Title: Bacillus subtilis N-acetyl-S-(2-succino)cysteine monooxygenase (scmK)

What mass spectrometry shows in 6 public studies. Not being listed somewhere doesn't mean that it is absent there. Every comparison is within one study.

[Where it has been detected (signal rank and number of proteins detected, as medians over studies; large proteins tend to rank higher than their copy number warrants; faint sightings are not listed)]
* pellicle biofilm [rank 170 of 2500 (1 study)]
* cultured cells [rank 940 of 1700 (4 studies, 760 to 1400)]

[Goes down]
* subtilin-induced IsaA production (2 h) vs non-induced — cytosolic fraction of Bacillus subtilis 168 carrying pRAG3::isaA grown in LB medium — quantified only in non-induced (n=3)
* 20 h vs 8 h of biofilm growth — pellicle biofilm of Bacillus subtilis NCIB 3610 — 1.6x (n=3)
* 32 h vs 8 h of biofilm growth — pellicle biofilm of Bacillus subtilis NCIB 3610 — 2.3x (n=3)